## Tc00.1047053511511.170, ADP-ribosylation factor-like protein, putative, Trypanosoma cruzi

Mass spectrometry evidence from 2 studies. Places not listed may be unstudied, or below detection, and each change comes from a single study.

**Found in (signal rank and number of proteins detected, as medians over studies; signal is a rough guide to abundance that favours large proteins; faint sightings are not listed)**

- amastigotes  rank 890 of 4700 (1 study)
- cultured cells  rank 700 of 1900 (1 study)
- trypomastigotes  rank 1000 of 3400 (1 study)
- cultured cells  rank 910 of 1900 (1 study)
- epimastigotes  rank 2100 of 7500 (1 study)